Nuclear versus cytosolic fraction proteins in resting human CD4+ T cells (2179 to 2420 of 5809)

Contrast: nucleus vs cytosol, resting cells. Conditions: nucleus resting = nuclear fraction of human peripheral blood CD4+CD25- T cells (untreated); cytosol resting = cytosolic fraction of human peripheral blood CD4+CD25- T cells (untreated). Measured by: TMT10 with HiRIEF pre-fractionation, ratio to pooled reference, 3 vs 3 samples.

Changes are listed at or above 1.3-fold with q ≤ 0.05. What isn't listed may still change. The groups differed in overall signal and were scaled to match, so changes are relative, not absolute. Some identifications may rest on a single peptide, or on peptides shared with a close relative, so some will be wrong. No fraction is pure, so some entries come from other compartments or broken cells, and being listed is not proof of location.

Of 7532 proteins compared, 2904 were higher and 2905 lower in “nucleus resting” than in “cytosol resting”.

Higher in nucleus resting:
* SNRPD2 Small nuclear ribonucleoprotein Sm D2 [P62316] — 3.6-fold, 3/3 agree
* NFYA Nuclear transcription factor Y subunit alpha [P23511] — 3.6-fold, 3/3 agree
* INTS6L Integrator complex subunit 6-like [Q5JSJ4] — 3.6-fold, 3/3 agree
* GIMAP2 GTPase IMAP family member 2 [Q9UG22] — 3.6-fold, 3/3 agree
* POF1B Protein POF1B [Q8WVV4] — 3.6-fold, 3/3 agree
* NRF1 Nuclear respiratory factor 1 [Q16656] — 3.6-fold, 3/3 agree
* UQCR10 Cytochrome b-c1 complex subunit 9 [Q9UDW1] — 3.6-fold, 3/3 agree
* ARGLU1 Arginine and glutamate-rich protein 1 [Q9NWB6] — 3.6-fold, 3/3 agree
* ZNF654 Zinc finger protein 654 [Q8IZM8] — 3.6-fold, 3/3 agree
* HNRNPC heterogeneous nuclear ribonucleoprotein C (C1/C2) [ENSP00000338095.6] — 3.6-fold, 2/2 agree
* ZNF581 Zinc finger protein 581 [Q9P0T4] — 3.5-fold, 2/2 agree
* MRM3 rRNA methyltransferase 3, mitochondrial [Q9HC36] — 3.5-fold, 3/3 agree
* SRSF8 Serine/arginine-rich splicing factor 8 [Q9BRL6] — 3.5-fold, 3/3 agree
* VDAC1 Non-selective voltage-gated ion channel VDAC1 [P21796] — 3.5-fold, 3/3 agree
* FITM2 Acyl-coenzyme A diphosphatase FITM2 [Q8N6M3] — 3.5-fold, 2/2 agree
* ELK4 ETS domain-containing protein Elk-4 [P28324] — 3.5-fold, 3/3 agree
* PPIL2 RING-type E3 ubiquitin-protein ligase PPIL2 [Q13356] — 3.5-fold, 3/3 agree
* RRBP1 Ribosome-binding protein 1 [Q9P2E9] — 3.5-fold, 3/3 agree
* ATXN1L Ataxin-1-like [P0C7T5] — 3.5-fold, 3/3 agree
* DNAJC16 DnaJ homolog subfamily C member 16 [Q9Y2G8] — 3.5-fold, 2/2 agree
* NEPRO Nucleolus and neural progenitor protein [Q6NW34] — 3.5-fold, 3/3 agree
* DOLPP1 Dolichyldiphosphatase 1 [Q86YN1] — 3.5-fold, 3/3 agree
* TOR1AIP1 torsin 1A interacting protein 1 [ENSP00000271583.3] — 3.5-fold, 2/2 agree
* SRSF6 Serine/arginine-rich splicing factor 6 [Q13247] — 3.5-fold, 3/3 agree
* RPP25 Ribonuclease P protein subunit p25 [Q9BUL9] — 3.5-fold, 3/3 agree
* ATF7IP Activating transcription factor 7-interacting protein 1 [Q6VMQ6] — 3.5-fold, 3/3 agree
* INTS13 Integrator complex subunit 13 [Q9NVM9] — 3.5-fold, 3/3 agree
* HSPE1-MOB4 HSPE1-MOB4 readthrough [ENSP00000474534.1] — 3.5-fold, 3/3 agree
* RRP9 U3 small nucleolar RNA-interacting protein 2 [O43818] — 3.5-fold, 3/3 agree
* MED27 Mediator of RNA polymerase II transcription subunit 27 [Q6P2C8] — 3.5-fold, 3/3 agree
* MYO1D myosin ID [ENSP00000464741.1] — 3.5-fold, 3/3 agree
* VAMP4 Vesicle-associated membrane protein 4 [O75379] — 3.5-fold, 3/3 agree
* TCEA3 Transcription elongation factor A protein 3 [O75764] — 3.5-fold, 3/3 agree
* TIMM22 Mitochondrial import inner membrane translocase subunit Tim22 [Q9Y584] — 3.5-fold, 3/3 agree
* RECQL5 ATP-dependent DNA helicase Q5 [O94762] — 3.4-fold, 3/3 agree
* RSRC1 Serine/Arginine-related protein 53 [Q96IZ7] — 3.4-fold, 3/3 agree
* CHD6 Chromodomain-helicase-DNA-binding protein 6 [Q8TD26] — 3.4-fold, 3/3 agree
* SOAT1 sterol O-acyltransferase 1 [ENSP00000411309.1] — 3.4-fold, 3/3 agree
* TMEM189 transmembrane protein 189 [ENSP00000360719.2] — 3.4-fold, 3/3 agree
* SLAMF7 SLAM family member 7 [Q9NQ25] — 3.4-fold, 2/2 agree
* PROS1 protein S (alpha) [ENSP00000385794.1] — 3.4-fold, 2/2 agree
* CD63 CD63 molecule [ENSP00000450191.1] — 3.4-fold, 3/3 agree
* SNX14 sorting nexin 14 [ENSP00000425630.1] — 3.4-fold, 2/2 agree
* BUD31 Protein BUD31 homolog [P41223] — 3.4-fold, 3/3 agree
* BCOR BCL-6 corepressor [Q6W2J9] — 3.4-fold, 2/2 agree
* GPATCH1 G patch domain-containing protein 1 [Q9BRR8] — 3.4-fold, 3/3 agree
* MED14 Mediator of RNA polymerase II transcription subunit 14 [O60244] — 3.4-fold, 3/3 agree
* POP5 Ribonuclease P/MRP protein subunit POP5 [Q969H6] — 3.4-fold, 2/2 agree
* DSN1 Kinetochore-associated protein DSN1 homolog [Q9H410] — 3.4-fold, 3/3 agree
* ZNF823 zinc finger protein 823 [ENSP00000410654.1] — 3.4-fold, 2/2 agree
* IRF2 Interferon regulatory factor 2 [P14316] — 3.4-fold, 3/3 agree
* DDX42 ATP-dependent RNA helicase DDX42 [Q86XP3] — 3.4-fold, 3/3 agree
* SP1 Transcription factor Sp1 [P08047] — 3.4-fold, 3/3 agree
* DPF3 Zinc finger protein DPF3 [Q92784] — 3.4-fold, 2/2 agree
* CCR6 C-C chemokine receptor type 6 [P51684] — 3.4-fold, 3/3 agree
* TFIP11 Tuftelin-interacting protein 11 [Q9UBB9] — 3.4-fold, 3/3 agree
* ARID1A AT-rich interactive domain-containing protein 1A [O14497] — 3.4-fold, 3/3 agree
* GTF3C2 General transcription factor 3C polypeptide 2 [Q8WUA4] — 3.4-fold, 3/3 agree
* ADD2 Beta-adducin [P35612] — 3.4-fold, 3/3 agree
* PHC3 Polyhomeotic-like protein 3 [Q8NDX5] — 3.4-fold, 3/3 agree
* CDKN2AIP CDKN2A-interacting protein [Q9NXV6] — 3.4-fold, 3/3 agree
* RBMX2 RNA-binding motif protein, X-linked 2 [Q9Y388] — 3.4-fold, 3/3 agree
* PATZ1 POZ-, AT hook-, and zinc finger-containing protein 1 [Q9HBE1] — 3.4-fold, 2/2 agree
* POLR2L DNA-directed RNA polymerases I, II, and III subunit RPABC5 [P62875] — 3.4-fold, 3/3 agree
* SLC25A30 Kidney mitochondrial carrier protein 1 [Q5SVS4] — 3.4-fold, 3/3 agree
* VAPA Vesicle-associated membrane protein-associated protein A [Q9P0L0] — 3.4-fold, 3/3 agree
* WARS2 Tryptophan--tRNA ligase, mitochondrial [Q9UGM6] — 3.4-fold, 3/3 agree
* PES1 pescadillo ribosomal biogenesis factor 1 [ENSP00000384252.3] — 3.4-fold, 3/3 agree
* ENSP00000390331.1 — 3.4-fold, 3/3 agree
* MT-ND1 NADH-ubiquinone oxidoreductase chain 1 [P03886] — 3.4-fold, 2/2 agree
* SARAF Store-operated calcium entry-associated regulatory factor [Q96BY9] — 3.3-fold, 3/3 agree
* TARDBP TAR DNA-binding protein 43 [Q13148] — 3.3-fold, 3/3 agree
* GTF3C4 General transcription factor 3C polypeptide 4 [Q9UKN8] — 3.3-fold, 3/3 agree
* CLN3 ceroid-lipofuscinosis, neuronal 3 [ENSP00000490932.1] — 3.3-fold, 2/2 agree
* SMARCB1 SWI/SNF related, matrix associated, actin dependent regulator of chromatin, subfamily b, member 1 [ENSP00000263121.7] — 3.3-fold, 3/3 agree
* CHP1 Calcineurin B homologous protein 1 [Q99653] — 3.3-fold, 3/3 agree
* PARP1 Poly [ADP-ribose] polymerase 1 [P09874] — 3.3-fold, 3/3 agree
* CHD3 chromodomain helicase DNA binding protein 3 [ENSP00000395252.1] — 3.3-fold, 3/3 agree
* MRPL21 Large ribosomal subunit protein bL21m [Q7Z2W9] — 3.3-fold, 3/3 agree
* PRR14 Proline-rich protein 14 [Q9BWN1] — 3.3-fold, 3/3 agree
* FAM210B Protein FAM210B, mitochondrial [Q96KR6] — 3.3-fold, 3/3 agree
* LARP7 La ribonucleoprotein domain family member 7 [ENSP00000314311.6] — 3.3-fold, 3/3 agree
* FRG1 Protein FRG1 [Q14331] — 3.3-fold, 3/3 agree
* SNRPB Small nuclear ribonucleoprotein-associated proteins B and B' [P14678] — 3.3-fold, 3/3 agree
* C12orf43 chromosome 12 open reading frame 43 [ENSP00000409788.3] — 3.3-fold, 3/3 agree
* NUP155 Nuclear pore complex protein Nup155 [O75694] — 3.3-fold, 3/3 agree
* PLEKHG3 Pleckstrin homology domain-containing family G member 3 [A1L390] — 3.3-fold, 2/2 agree
* MRPS24 Small ribosomal subunit protein uS3m [Q96EL2] — 3.3-fold, 3/3 agree
* SERPINA12 Serpin A12 [Q8IW75] — 3.3-fold, 2/2 agree
* CHDH Choline dehydrogenase, mitochondrial [Q8NE62] — 3.3-fold, 2/2 agree
* BRD4 Bromodomain-containing protein 4 [O60885] — 3.3-fold, 3/3 agree
* IFI16 Gamma-interferon-inducible protein 16 [Q16666] — 3.3-fold, 3/3 agree
* ALG6 ALG6, alpha-1,3-glucosyltransferase [ENSP00000360149.4] — 3.3-fold, 3/3 agree
* UTP25 U3 small nucleolar RNA-associated protein 25 homolog [Q68CQ4] — 3.3-fold, 3/3 agree
* ATXN7L3 Ataxin-7-like protein 3 [Q14CW9] — 3.3-fold, 3/3 agree
* INTS15 Integrator complex subunit 15 [Q96N11] — 3.3-fold, 2/2 agree
* NDUFAF6 NADH dehydrogenase (ubiquinone) complex I, assembly factor 6 [Q330K2] — 3.3-fold, 3/3 agree
* ZC3H6 zinc finger CCCH-type containing 6 [ENSP00000340298.4] — 3.3-fold, 3/3 agree
* CCNL1 Cyclin-L1 [Q9UK58] — 3.3-fold, 3/3 agree
* SUPT5H Transcription elongation factor SPT5 [O00267] — 3.3-fold, 3/3 agree
* MUCL1 mucin like 1 [ENSP00000480191.1] — 3.3-fold, 3/3 agree
* POP4 Ribonuclease P protein subunit p29 [O95707] — 3.3-fold, 3/3 agree
* UTP6 U3 small nucleolar RNA-associated protein 6 homolog [Q9NYH9] — 3.2-fold, 3/3 agree
* RCOR1 REST corepressor 1 [Q9UKL0] — 3.2-fold, 3/3 agree
* ERCC3 General transcription and DNA repair factor IIH helicase/translocase subunit XPB [P19447] — 3.2-fold, 3/3 agree
* TREX1 Three-prime repair exonuclease 1 [Q9NSU2] — 3.2-fold, 3/3 agree
* GOLGA2 golgin A2 [ENSP00000476265.1] — 3.2-fold, 3/3 agree
* ZBTB9 Zinc finger and BTB domain-containing protein 9 [Q96C00] — 3.2-fold, 2/2 agree
* HDAC2 Histone deacetylase 2 [Q92769] — 3.2-fold, 3/3 agree
* SDHC Succinate dehydrogenase cytochrome b560 subunit, mitochondrial [Q99643] — 3.2-fold, 2/2 agree
* NFXL1 NF-X1-type zinc finger protein NFXL1 [Q6ZNB6] — 3.2-fold, 3/3 agree
* TIMM23B translocase of inner mitochondrial membrane 23 homolog B [ENSP00000363211.3] — 3.2-fold, 2/2 agree
* CACTIN Splicing factor Cactin [Q8WUQ7] — 3.2-fold, 3/3 agree
* REXO1 RNA exonuclease 1 homolog [Q8N1G1] — 3.2-fold, 3/3 agree
* NCBP2 Nuclear cap-binding protein subunit 2 [P52298] — 3.2-fold, 3/3 agree
* PPP1R9B Neurabin-2 [Q96SB3] — 3.2-fold, 3/3 agree
* DHX37 Probable ATP-dependent RNA helicase DHX37 [Q8IY37] — 3.2-fold, 3/3 agree
* TMEM165 Putative divalent cation/proton antiporter TMEM165 [Q9HC07] — 3.2-fold, 3/3 agree
* ETV3 ETS translocation variant 3 [P41162] — 3.2-fold, 2/2 agree
* MRPL49 Large ribosomal subunit protein mL49 [Q13405] — 3.2-fold, 3/3 agree
* DIMT1 Dimethyladenosine transferase [Q9UNQ2] — 3.2-fold, 3/3 agree

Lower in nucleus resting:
* POLR2M DNA-directed RNA polymerase II subunit GRINL1A [P0CAP2] — 3.6-fold, 3/3 agree
* BIN2 Bridging integrator 2 [Q9UBW5] — 3.6-fold, 3/3 agree
* TNPO3 Transportin-3 [Q9Y5L0] — 3.6-fold, 3/3 agree
* ANKMY2 Ankyrin repeat and MYND domain-containing protein 2 [Q8IV38] — 3.6-fold, 3/3 agree
* MTM1 Myotubularin [Q13496] — 3.6-fold, 3/3 agree
* STK10 Serine/threonine-protein kinase 10 [O94804] — 3.6-fold, 3/3 agree
* TTC9 Tetratricopeptide repeat protein 9A [Q92623] — 3.6-fold, 3/3 agree
* PTEN Phosphatidylinositol 3,4,5-trisphosphate 3-phosphatase and dual-specificity protein phosphatase PTEN [P60484] — 3.6-fold, 3/3 agree
* PGM3 phosphoglucomutase 3 [ENSP00000477539.1] — 3.6-fold, 3/3 agree
* ACYP2 Acylphosphatase-2 [P14621] — 3.6-fold, 3/3 agree
* UXT Protein UXT [Q9UBK9] — 3.6-fold, 3/3 agree
* VASP Vasodilator-stimulated phosphoprotein [P50552] — 3.6-fold, 3/3 agree
* PPP3CC Serine/threonine-protein phosphatase 2B catalytic subunit gamma isoform [P48454] — 3.6-fold, 3/3 agree
* CYB5R4 Cytochrome b5 reductase 4 [Q7L1T6] — 3.6-fold, 3/3 agree
* PLEKHO2 Pleckstrin homology domain-containing family O member 2 [Q8TD55] — 3.6-fold, 3/3 agree
* C1orf50 Uncharacterized protein C1orf50 [Q9BV19] — 3.6-fold, 3/3 agree
* TBC1D22A TBC1 domain family member 22A [Q8WUA7] — 3.6-fold, 3/3 agree
* EEF1B2 Elongation factor 1-beta [P24534] — 3.6-fold, 3/3 agree
* INPP4A Inositol polyphosphate-4-phosphatase type I A [Q96PE3] — 3.6-fold, 3/3 agree
* CCT5 T-complex protein 1 subunit epsilon [P48643] — 3.6-fold, 3/3 agree
* EIF3A Eukaryotic translation initiation factor 3 subunit A [Q14152] — 3.6-fold, 3/3 agree
* SMYD3 Histone-lysine N-methyltransferase SMYD3 [Q9H7B4] — 3.6-fold, 3/3 agree
* RABEPK Rab9 effector protein with kelch motifs [Q7Z6M1] — 3.6-fold, 3/3 agree
* AFG2A ATPase family gene 2 protein homolog A [Q8NB90] — 3.6-fold, 3/3 agree
* MAP4K2 Mitogen-activated protein kinase kinase kinase kinase 2 [Q12851] — 3.6-fold, 3/3 agree
* MICAL1 [F-actin]-monooxygenase MICAL1 [Q8TDZ2] — 3.6-fold, 3/3 agree
* EIF2B3 Translation initiation factor eIF2B subunit gamma [Q9NR50] — 3.6-fold, 3/3 agree
* ARPP19 cAMP-regulated phosphoprotein 19 [P56211] — 3.6-fold, 3/3 agree
* CAPG Macrophage-capping protein [P40121] — 3.6-fold, 3/3 agree
* GSPT2 Eukaryotic peptide chain release factor GTP-binding subunit ERF3B [Q8IYD1] — 3.6-fold, 3/3 agree
* TRIP10 Cdc42-interacting protein 4 [Q15642] — 3.6-fold, 3/3 agree
* NASP Nuclear autoantigenic sperm protein [P49321] — 3.6-fold, 3/3 agree
* DUSP12 Dual specificity protein phosphatase 12 [Q9UNI6] — 3.6-fold, 3/3 agree
* MAP1S Microtubule-associated protein 1S [Q66K74] — 3.6-fold, 3/3 agree
* VAV3 Guanine nucleotide exchange factor VAV3 [Q9UKW4] — 3.6-fold, 3/3 agree
* ATG13 Autophagy-related protein 13 [O75143] — 3.6-fold, 3/3 agree
* LDLRAP1 Low density lipoprotein receptor adapter protein 1 [Q5SW96] — 3.6-fold, 3/3 agree
* NISCH Nischarin [Q9Y2I1] — 3.6-fold, 3/3 agree
* VPS35L VPS35 endosomal protein-sorting factor-like [Q7Z3J2] — 3.6-fold, 3/3 agree
* LSM1 U6 snRNA-associated Sm-like protein LSm1 [O15116] — 3.6-fold, 3/3 agree
* BAG3 BAG family molecular chaperone regulator 3 [O95817] — 3.6-fold, 3/3 agree
* AIP AH receptor-interacting protein [O00170] — 3.6-fold, 3/3 agree
* PRKD3 Serine/threonine-protein kinase D3 [O94806] — 3.6-fold, 2/2 agree
* EIF4A2 Eukaryotic initiation factor 4A-II [Q14240] — 3.6-fold, 3/3 agree
* UFM1 ubiquitin-fold modifier 1 [ENSP00000402378.1] — 3.6-fold, 3/3 agree
* SPATA2L Spermatogenesis-associated protein 2-like protein [Q8IUW3] — 3.6-fold, 3/3 agree
* MAPDA N6-Methyl-AMP deaminase [Q6DHV7] — 3.6-fold, 3/3 agree
* ATP6V1B2 V-type proton ATPase subunit B, brain isoform [P21281] — 3.6-fold, 3/3 agree
* APBB1 Amyloid beta precursor protein binding family B member 1 [O00213] — 3.6-fold, 3/3 agree
* AKR7A2 Aflatoxin B1 aldehyde reductase member 2 [O43488] — 3.6-fold, 3/3 agree
* PDCD6IP programmed cell death 6 interacting protein [ENSP00000415150.1] — 3.6-fold, 2/2 agree
* AP4E1 AP-4 complex subunit epsilon-1 [Q9UPM8] — 3.6-fold, 3/3 agree
* TANGO6 Transport and Golgi organization protein 6 homolog [Q9C0B7] — 3.6-fold, 3/3 agree
* ARHGEF7 Rho guanine nucleotide exchange factor 7 [Q14155] — 3.6-fold, 3/3 agree
* NAGA Alpha-N-acetylgalactosaminidase [P17050] — 3.6-fold, 3/3 agree
* PSMB10 Proteasome subunit beta type-10 [P40306] — 3.6-fold, 3/3 agree
* NR2C2AP Nuclear receptor 2C2-associated protein [Q86WQ0] — 3.6-fold, 3/3 agree
* MICALL1 MICAL-like protein 1 [Q8N3F8] — 3.6-fold, 3/3 agree
* UBR7 Putative E3 ubiquitin-protein ligase UBR7 [Q8N806] — 3.6-fold, 3/3 agree
* CHMP2B Charged multivesicular body protein 2b [Q9UQN3] — 3.6-fold, 3/3 agree
* SEPTIN1 Septin-1 [Q8WYJ6] — 3.6-fold, 3/3 agree
* CHAC2 Glutathione-specific gamma-glutamylcyclotransferase 2 [Q8WUX2] — 3.6-fold, 2/2 agree
* AP4S1 AP-4 complex subunit sigma-1 [Q9Y587] — 3.6-fold, 3/3 agree
* OTUD6B Deubiquitinase OTUD6B [Q8N6M0] — 3.5-fold, 3/3 agree
* CDK5 Cyclin-dependent kinase 5 [Q00535] — 3.5-fold, 3/3 agree
* AGFG2 Arf-GAP domain and FG repeat-containing protein 2 [O95081] — 3.5-fold, 3/3 agree
* ARMH3 Armadillo-like helical domain-containing protein 3 [Q5T2E6] — 3.5-fold, 3/3 agree
* TBPL1 TATA box-binding protein-like 1 [P62380] — 3.5-fold, 3/3 agree
* CTSZ Cathepsin Z [Q9UBR2] — 3.5-fold, 3/3 agree
* USP4 Ubiquitin carboxyl-terminal hydrolase 4 [Q13107] — 3.5-fold, 3/3 agree
* HACE1 E3 ubiquitin-protein ligase HACE1 [Q8IYU2] — 3.5-fold, 3/3 agree
* PREX1 Phosphatidylinositol 3,4,5-trisphosphate-dependent Rac exchanger 1 protein [Q8TCU6] — 3.5-fold, 3/3 agree
* RASGRF2 Ras-specific guanine nucleotide-releasing factor 2 [O14827] — 3.5-fold, 3/3 agree
* ATP6V1A V-type proton ATPase catalytic subunit A [P38606] — 3.5-fold, 3/3 agree
* CCDC22 Coiled-coil domain-containing protein 22 [O60826] — 3.5-fold, 3/3 agree
* ACAT2 Acetyl-CoA acetyltransferase, cytosolic [Q9BWD1] — 3.5-fold, 3/3 agree
* SZRD1 SUZ RNA-binding domain-containing [Q7Z422] — 3.5-fold, 3/3 agree
* TRAF3 TNF receptor-associated factor 3 [Q13114] — 3.5-fold, 3/3 agree
* CRTC2 CREB-regulated transcription coactivator 2 [Q53ET0] — 3.5-fold, 3/3 agree
* RPS8 Small ribosomal subunit protein eS8 [P62241] — 3.5-fold, 3/3 agree
* CLIC4 Chloride intracellular channel protein 4 [Q9Y696] — 3.5-fold, 3/3 agree
* WIPI2 WD repeat domain phosphoinositide-interacting protein 2 [Q9Y4P8] — 3.5-fold, 3/3 agree
* PLEK Pleckstrin [P08567] — 3.5-fold, 3/3 agree
* PIK3R2 Phosphatidylinositol 3-kinase regulatory subunit beta [O00459] — 3.5-fold, 3/3 agree
* CCZ1B Vacuolar fusion protein CCZ1 homolog B [P86790] — 3.5-fold, 3/3 agree
* RPL26 ribosomal protein L26 [ENSP00000293842.5] — 3.5-fold, 2/2 agree
* RABL6 Rab-like protein 6 [Q3YEC7] — 3.5-fold, 3/3 agree
* YWHAE 14-3-3 protein epsilon [P62258] — 3.5-fold, 3/3 agree
* NARS1 Asparagine--tRNA ligase, cytoplasmic [O43776] — 3.5-fold, 3/3 agree
* DPYSL2 Dihydropyrimidinase-related protein 2 [Q16555] — 3.5-fold, 3/3 agree
* EIF3D Eukaryotic translation initiation factor 3 subunit D [O15371] — 3.5-fold, 3/3 agree
* TCEAL4 Transcription elongation factor A protein-like 4 [Q96EI5] — 3.5-fold, 3/3 agree
* MAP2K3 Dual specificity mitogen-activated protein kinase kinase 3 [P46734] — 3.5-fold, 3/3 agree
* LYPLA1 lysophospholipase I [ENSP00000484280.1] — 3.5-fold, 3/3 agree
* KIAA0368 [ENSP00000339889.5] — 3.5-fold, 3/3 agree
* CCT4 T-complex protein 1 subunit delta [P50991] — 3.5-fold, 3/3 agree
* LXN Latexin [Q9BS40] — 3.5-fold, 3/3 agree
* PSMD12 26S proteasome non-ATPase regulatory subunit 12 [O00232] — 3.5-fold, 3/3 agree
* CIAPIN1 Anamorsin [Q6FI81] — 3.5-fold, 3/3 agree
* MAPK13 Mitogen-activated protein kinase 13 [O15264] — 3.5-fold, 3/3 agree
* CARM1 Histone-arginine methyltransferase CARM1 [Q86X55] — 3.5-fold, 3/3 agree
* GIMAP4 GTPase IMAP family member 4 [Q9NUV9] — 3.5-fold, 3/3 agree
* FBXW9 F-box/WD repeat-containing protein 9 [Q5XUX1] — 3.5-fold, 2/2 agree
* LARS1 Leucine--tRNA ligase, cytoplasmic [Q9P2J5] — 3.5-fold, 3/3 agree
* DCTN5 Dynactin subunit 5 [Q9BTE1] — 3.5-fold, 3/3 agree
* RNF214 RING finger protein 214 [Q8ND24] — 3.5-fold, 3/3 agree
* ARK2N Protein ARK2N [Q96B23] — 3.5-fold, 3/3 agree
* PARP10 poly(ADP-ribose) polymerase family member 10 [ENSP00000431620.1] — 3.5-fold, 3/3 agree
* PYROXD1 Pyridine nucleotide-disulfide oxidoreductase domain-containing protein 1 [Q8WU10] — 3.5-fold, 3/3 agree
* PPP1R3D Protein phosphatase 1 regulatory subunit 3D [O95685] — 3.5-fold, 3/3 agree
* ATXN7L3B Ataxin-7-like protein 3B [Q96GX2] — 3.5-fold, 3/3 agree
* GRIPAP1 GRIP1-associated protein 1 [Q4V328] — 3.5-fold, 3/3 agree
* SNUPN Snurportin-1 [O95149] — 3.5-fold, 3/3 agree
* GGA1 ADP-ribosylation factor-binding protein GGA1 [Q9UJY5] — 3.5-fold, 3/3 agree
* KIF5C Kinesin heavy chain isoform 5C [O60282] — 3.5-fold, 3/3 agree
* RNF213 ring finger protein 213 [ENSP00000464087.1] — 3.5-fold, 3/3 agree
* C18orf8 chromosome 18 open reading frame 8 [ENSP00000467007.1] — 3.5-fold, 3/3 agree
* PAXX Protein PAXX [Q9BUH6] — 3.5-fold, 3/3 agree
* S100A10 Protein S100-A10 [P60903] — 3.5-fold, 3/3 agree
* TUBE1 Tubulin epsilon chain [Q9UJT0] — 3.5-fold, 3/3 agree
* XPO4 Exportin-4 [Q9C0E2] — 3.5-fold, 3/3 agree